== Mus musculus Pitpnb (Phosphatidylinositol transfer protein beta isoform) (entries 1 to 186 of 372) ==

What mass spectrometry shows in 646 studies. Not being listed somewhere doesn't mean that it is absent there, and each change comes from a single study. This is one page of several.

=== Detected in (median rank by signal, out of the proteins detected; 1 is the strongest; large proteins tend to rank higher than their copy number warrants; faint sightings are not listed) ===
* NSC-34 cells [no. 600 of 6300 (1 study)]
* kidney glomerulus [no. 740 of 8800 (1 study)]
* cortical astrocytes [no. 700 of 6500 (1 study)]
* N9 microglia [no. 700 of 6300 (1 study)]
* small cell lung cancer cells [no. 680 of 5700 (1 study)]
* pancreatic cancer organoids [no. 680 of 5100 (1 study)]
* lung adenocarcinoma cells [no. 740 of 5500 (1 study)]
* tenocytes [no. 810 of 6200 (1 study)]
* lung fibroblasts [no. 860 of 7100 (1 study)]
* LM3 cells [no. 800 of 5800 (1 study)]
* anterior presomitic mesoderm [no. 920 of 7500 (1 study)]
* somites [no. 920 of 7500 (1 study)]
* glomeruli [no. 1100 of 9700 (1 study)]
* posterior presomitic mesoderm [no. 960 of 7400 (1 study)]
* MutuDC cells [no. 900 of 6400 (1 study)]
* B16 cells [no. 880 of 5600 (1 study)]
* IMG microglial cells [no. 1100 of 7700 (2 studies, 740 to 1400)]
* blood myeloid cells [no. 960 of 6000 (1 study)]
* E0771 cells [no. 980 of 6000 (1 study)]
* bronchoalveolar lavage fluid [no. 490 of 1500 (2 studies, 200 to 780)]
* lens fiber cells [no. 610 of 2300 (1 study)]
* pluripotent stem cells [no. 1100 of 7000 (1 study)]
* fetal liver HSPCs [no. 790 of 3800 (1 study)]
* immortalized macrophages [no. 900 of 4900 (1 study)]
* bEnd.3 cells [no. 940 of 5300 (2 studies, 860 to 1000)]
* thoracic aorta [no. 1100 of 7900 (1 study)]
* lymph node T cells [no. 1100 of 7000 (1 study)]
* pancreas [no. 1100 of 7000 (3 studies, 960 to 1400)]
* CLU177 cells [no. 850 of 4100 (1 study)]
* head [no. 1000 of 5800 (1 study)]
* retinal progenitor cells [no. 950 of 4700 (1 study)]
* MPC3 cells [no. 690 of 2500 (1 study)]
* pericytes [no. 980 of 5000 (1 study)]
* spinal cord neural stem cells [no. 1000 of 5400 (1 study)]
* microglia [no. 1100 of 6000 (9 studies, middle half 920 to 2000)]
* mast cells [no. 1200 of 6600 (1 study)]
* cultured hippocampal neurons [no. 950 of 4400 (1 study)]
* thymus [no. 1300 of 7800 (3 studies, 1000 to 1900)]
* cancer-associated fibroblasts [no. 1100 of 5500 (1 study)]
* cortical thymic epithelial cells [no. 800 of 2900 (1 study)]
* embryo head [no. 1300 of 7400 (1 study)]
* RAW264.7 cells (Mus musculus with Streptococcus suis) [no. 810 of 2800 (1 study)]
* skin fibroblasts [no. 1100 of 5400 (1 study)]
* morula [no. 1000 of 4300 (2 studies, 820 to 1300)]
* blood progenitor cells [no. 1400 of 8300 (1 study)]
* γδT17 cells [no. 1200 of 6100 (1 study)]
* cortical cultures [no. 1000 of 4200 (1 study)]
* cortical cultures (Mus musculus with Human alphaherpesvirus 1) [no. 1000 of 4100 (1 study)]
* forebrain [no. 1400 of 7600 (1 study)]
* jejunum [no. 1200 of 5400 (3 studies, 690 to 2500)]
* podocytes [no. 1200 of 5500 (2 studies, 720 to 1800)]
* AML cells [no. 1300 of 5600 (1 study)]
* iKras PDAC cells [no. 1200 of 5100 (1 study)]
* cytotoxic T cells [no. 1400 of 6600 (5 studies, 1100 to 1500)]
* spinal cord macrophages [no. 1600 of 8400 (1 study)]
* neocortex [no. 1300 of 5100 (1 study)]
* fibroblasts [no. 1400 of 6400 (2 studies, 1000 to 1800)]
* embryonic fibroblasts [no. 1200 of 4800 (26 studies, middle half 910 to 1600)]
* pancreatic cancer cells [no. 1500 of 7100 (1 study)]
* bone marrow-derived dendritic cells [no. 1000 of 3200 (1 study)]
* calvarial osteoblasts [no. 1200 of 4800 (1 study)]
* embryo [no. 1300 of 5400 (2 studies, 1200 to 1400)]
* activated splenocytes [no. 1300 of 5000 (1 study)]
* neuroblastoma tumor [no. 1600 of 8200 (2 studies, 1600 to 1700)]
* Neuro-2a cells [no. 1300 of 5200 (4 studies, 660 to 2600)]
* ovary [no. 1500 of 6900 (2 studies, 1100 to 1900)]
* reticulocytes [no. 820 of 2000 (1 study)]
* subcutaneous adipose tissue [no. 1400 of 6200 (2 studies, 1200 to 1700)]
* bone marrow [no. 1500 of 6200 (3 studies, 610 to 1900)]
* 8-cell embryo [no. 1200 of 3900 (2 studies, 1100 to 1200)]
* epididymal white adipose tissue [no. 1300 of 4800 (5 studies, 740 to 1900)]
* paw skin [no. 1600 of 6900 (2 studies, 1500 to 1600)]
* embryonic stem cells [no. 1300 of 4900 (26 studies, middle half 1000 to 1600)]
* hematopoietic progenitor cells [no. 1500 of 6600 (1 study)]
* gastruloids [no. 1300 of 5000 (1 study)]
* macrophages [no. 1400 of 5500 (2 studies, 1200 to 1600)]
* preosteoclasts [no. 1400 of 5600 (1 study)]
* neural progenitor cells [no. 1300 of 4600 (2 studies, 1100 to 1500)]
* activated B cells [no. 1700 of 7800 (2 studies, 1600 to 1700)]
* cultured microglia [no. 1600 of 7000 (1 study)]
* Th2 cells [no. 1600 of 7200 (2 studies, 860 to 2400)]
* B16-F10 cells [no. 1600 of 7400 (1 study)]
* gonadal adipose tissue [no. 1500 of 6400 (1 study)]
* BV-2 cells [no. 1500 of 6100 (4 studies, 1300 to 2600)]
* Ba/F3 cells [no. 1400 of 4900 (3 studies, 880 to 1500)]
* colon (Mus musculus with Citrobacter rodentium) [no. 1300 of 4700 (1 study)]
* CD8+ T cells [no. 1600 of 6600 (13 studies, middle half 1300 to 1800)]
* liver [no. 1300 of 4800 (88 studies, middle half 1100 to 1600)]
* kidney tubules [no. 1500 of 6100 (2 studies, 1400 to 1700)]
* MH22a cells [no. 1600 of 6300 (1 study)]
* hippocampal neurons [no. 1700 of 7300 (2 studies, 870 to 2500)]
* Pfa1 cells [no. 1300 of 4100 (1 study)]
* LLC cells [no. 1500 of 5500 (1 study)]
* NIH-3T3 cells [no. 1400 of 4900 (7 studies, 800 to 1800)]
* Hoxb8-derived macrophages [no. 1400 of 5100 (2 studies, 1400 to 1500)]
* left atrium [no. 1500 of 5300 (2 studies, 1100 to 1900)]
* immortalized bone marrow-derived macrophages [no. 1400 of 4400 (5 studies, 1100 to 2000)]
* Pfa1 embryonic fibroblasts [no. 890 of 1900 (1 study)]
* Paneth cells (Mus musculus with Salmonella enterica) [no. 1400 of 4600 (1 study)]
* diaphragm [no. 1600 of 6100 (1 study)]
* lung tumor-derived cells [no. 870 of 1800 (1 study)]
* liver sinusoidal endothelial cells [no. 1700 of 6500 (1 study)]
* RAW264.7 cells [no. 1500 of 5300 (3 studies, 1300 to 1700)]
* leukemia stem cells [no. 1600 of 6100 (2 studies, 1200 to 2100)]
* pancreatic islets [no. 1600 of 5900 (5 studies, 1200 to 2200)]
* right atrium [no. 1500 of 5500 (2 studies, 1100 to 2000)]
* bone marrow inflammatory monocytes [no. 1700 of 6700 (1 study)]
* Paneth cells [no. 1400 of 4600 (1 study)]
* ML-1 cells [no. 1800 of 7000 (1 study)]
* subcutaneous white adipose tissue [no. 1600 of 6100 (3 studies, 830 to 2400)]
* striatum [no. 1600 of 5700 (7 studies, 580 to 2600)]
* skin [no. 1600 of 5500 (2 studies, 1500 to 1700)]
* cardiac endothelial cells [no. 980 of 2100 (1 study)]
* colon [no. 1500 of 4800 (7 studies, 710 to 2100)]
* mIMCD-3 cells [no. 1500 of 5100 (2 studies, 1500 to 1600)]
* mixed forebrain culture [no. 1200 of 3300 (1 study)]
* lens [no. 1200 of 3100 (2 studies, 1100 to 1200)]
* AML12 cells [no. 1400 of 4100 (3 studies, 1300 to 2300)]
* bone marrow-derived macrophages [no. 1600 of 5600 (10 studies, middle half 1300 to 1900)]
* late 2-cell embryo [no. 1600 of 5200 (2 studies, 1500 to 1600)]
* spermatogonia [no. 1700 of 5900 (2 studies, 1600 to 1800)]
* bone marrow neutrophils [no. 1400 of 4000 (3 studies, 1300 to 1800)]
* cornea [no. 730 of 1100 (1 study)]
* gonadal white adipocytes [no. 1900 of 7600 (1 study)]
* tail tendon [no. 1100 of 2300 (1 study)]
* visceral adipose tissue [no. 1800 of 6300 (2 studies, 1200 to 2300)]
* CT26 cells [no. 1000 of 2100 (1 study)]
* neural stem cells [no. 1400 of 4000 (3 studies, 1300 to 2200)]
* mammary tumor cells [no. 1200 of 2700 (1 study)]
* adipose tissue [no. 1800 of 6500 (1 study)]
* gastric epithelial cells [no. 1500 of 4400 (1 study)]
* hepatocytes [no. 1800 of 6600 (3 studies, 1500 to 3900)]
* olfactory bulb [no. 1600 of 5200 (2 studies, 790 to 2400)]
* midbrain [no. 1600 of 5100 (1 study)]
* glomerular endothelial cells [no. 1400 of 4000 (1 study)]
* kidney medullary cells [no. 1500 of 4200 (1 study)]
* lung [no. 1700 of 5700 (18 studies, middle half 1500 to 2100)]
* brown adipose tissue [no. 1600 of 4600 (9 studies, middle half 1500 to 2100)]
* pancreatic epithelial cells [no. 1700 of 5400 (1 study)]
* intestine [no. 1800 of 6000 (4 studies, 1300 to 3600)]
* cardiac outflow tract [no. 1800 of 6200 (1 study)]
* 4-cell embryo [no. 1400 of 3600 (2 studies)]
* blastocyst [no. 1500 of 4400 (3 studies, 1000 to 1600)]
* small intestine [no. 1800 of 6000 (2 studies, 1700 to 1900)]
* C2C12 cells [no. 1800 of 6100 (2 studies)]
* astrocytes [no. 1900 of 6800 (2 studies, 1500 to 2300)]
* skeletal muscle [no. 1400 of 3500 (10 studies, middle half 1100 to 1700)]
* Hepa 1-6 cells [no. 1800 of 6100 (2 studies, 1400 to 2200)]
* T cells [no. 1900 of 6800 (2 studies, 1100 to 2800)]
* large intestine [no. 2000 of 7300 (1 study)]
* glomerulus [no. 1700 of 5100 (4 studies, 1100 to 2100)]
* reprogrammed hepatocytes [no. 1500 of 3800 (1 study)]
* peripheral nerve [no. 1300 of 2900 (1 study)]
* back skin [no. 1400 of 3600 (1 study)]
* stomach [no. 2100 of 7700 (3 studies, 1800 to 2500)]
* kidney [no. 1700 of 5200 (23 studies, middle half 1500 to 1900)]
* spleen [no. 1900 of 6300 (12 studies, middle half 1600 to 2000)]
* Th17 cells [no. 1900 of 6000 (1 study)]
* submandibular gland [no. 1500 of 3900 (1 study)]
* late 1-cell embryo [no. 1800 of 5200 (2 studies, 1600 to 1900)]
* gastrocnemius muscle [no. 1600 of 4100 (3 studies, 930 to 2300)]
* saliva [no. 1300 of 2700 (1 study)]
* peritoneal mast cells [no. 1700 of 4700 (1 study)]
* GT1-7 cells [no. 1500 of 3700 (1 study)]
* MII oocytes [no. 1800 of 5200 (2 studies, 1700 to 1800)]
* C2C12 myotubes [no. 1500 of 3600 (3 studies, 940 to 2100)]
* frontal cortex [no. 1800 of 5400 (2 studies, 900 to 2700)]
* T-cell blasts [no. 1600 of 4100 (1 study)]
* peritoneal macrophages [no. 2100 of 6800 (1 study)]
* cortico-hippocampal neurons [no. 1500 of 3800 (1 study)]
* cecum [no. 1600 of 4200 (1 study)]
* hypothalamus [no. 2000 of 6200 (6 studies, 1800 to 2900)]
* sciatic nerve [no. 1900 of 5500 (6 studies, 1300 to 3000)]
* cardiomyocytes [no. 1600 of 3900 (2 studies, 1000 to 2100)]
* cerebral microvessels [no. 1200 of 2300 (1 study)]
* preCFU-E bone marrow progenitors [no. 1700 of 4400 (1 study)]
* thalamus [no. 2400 of 8800 (1 study)]
* bone marrow-derived macrophages (Mus musculus with Mycobacterium avium) [no. 1200 of 2100 (1 study)]
* primary myoblasts [no. 1800 of 5000 (2 studies, 1300 to 2300)]
* C2C12 myoblasts [no. 1100 of 1700 (1 study)]
* colon epithelial cells [no. 2000 of 5800 (4 studies, 690 to 3000)]
* preMegE bone marrow progenitors [no. 1700 of 4200 (1 study)]
* intestinal crypts [no. 1600 of 3800 (2 studies, 990 to 2200)]
* forepaw [no. 1500 of 3500 (1 study)]
* neural retina [no. 2100 of 6200 (2 studies, 1800 to 2400)]
* distal colon [no. 2000 of 6000 (1 study)]